Caenorhabditis elegans nol-56 – Nucleolar protein 56 [Q21276]

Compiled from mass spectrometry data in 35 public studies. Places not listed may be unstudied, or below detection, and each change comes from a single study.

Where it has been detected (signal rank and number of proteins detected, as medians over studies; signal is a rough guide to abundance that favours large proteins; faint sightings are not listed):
• gonad; no. 41 of 2500 (1 study)
• young adult; no. 130 of 3000 (4 studies, 34 to 290)
• whole animal; no. 170 of 4300 (5 studies, 140 to 220)
• L4 larva; no. 190 of 3800 (2 studies)
• whole body; no. 230 of 5100 (9 studies, middle half 200 to 400)
• gravid adult; no. 210 of 3400 (1 study)
• whole organism; no. 260 of 4100 (6 studies, 190 to 420)
• germline; no. 130 of 720 (1 study)
• larva; no. 300 of 3300 (1 study)
• adult worm; no. 240 of 2100 (1 study)
• intestine; no. 270 of 2100 (1 study)
• dauer larva; no. 600 of 3100 (1 study)
• whole body (Caenorhabditis elegans with Salmonella enterica); no. 220 of 320 (1 study)
• whole worm; no. 640 of 1400 (1 study)
• embryo; no. 1000 of 1900 (1 study)

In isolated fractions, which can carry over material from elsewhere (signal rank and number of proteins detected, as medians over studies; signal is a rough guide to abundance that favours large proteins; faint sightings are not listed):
• whole animal, insoluble fraction; no. 100 of 3900 (1 study)
• whole animal, polysomes; no. 120 of 2900 (1 study)
• L4 larva, mitochondria; no. 330 of 5900 (1 study)
• whole-animal lysate, insoluble fraction; no. 300 of 2700 (1 study)
• whole-animal lysate, soluble fraction; no. 760 of 4000 (1 study)

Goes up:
• embryo extracts of C. elegans expressing GFP-tagged SNA-2 and auxin-degron-tagged SNA-3 | 5-Ph-IAA-AM (SNA-3 degron depletion) vs DMSO | 1.6× (n=2)
• whole daf-2(e1370) mutant Caenorhabditis elegans larvae | L3 larvae (exiting dauer) vs dauer larvae | 2.8× (n=3)
• insoluble fraction of lysate from non-synchronized hsp-17 deletion Caenorhabditis elegans heated at 37 °C | added Hsp16.2 vs no added chaperone | 1.7× (n=4)
• whole adult Caenorhabditis elegans worms fed E. coli HT115 | ncl-1 RNAi vs control RNAi at adult day 6 | 2× (n=5)
• whole adult Caenorhabditis elegans worms fed E. coli HT115 | ncl-1 RNAi vs control RNAi at adult day 12 | 3× (n=5)

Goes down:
• insoluble protein aggregates from Caenorhabditis elegans | day 6 vs day 0, wild type | 1.8× (n=3)
• whole adult C. elegans worms | day 5 vs day 1 of adulthood, wild type | 2.1× (n=4)
• whole adult C. elegans worms | daf-2(e1370) vs wild type, both at day 15 of adulthood | 2.6× (n=4)
• whole adult Caenorhabditis elegans worms fed E. coli HT115 | adult day 12 vs adult day 2, both control RNAi | 2× (n=5)

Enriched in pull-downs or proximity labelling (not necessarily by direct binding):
• streptavidin bead pull-downs from gravid adult Caenorhabditis elegans lysate | unmodified C RNA bait vs beads only | 5.5× (n=3)

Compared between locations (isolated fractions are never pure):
• Caenorhabditis elegans | gonad vs intestine, single-worm tissue | 5.9× higher (n=6)
• Caenorhabditis elegans | gonad vs intestine, tissue pooled from five worms | 2.8× higher (n=4)
• Caenorhabditis elegans | gonad vs intestine | 4.3× higher (n=3)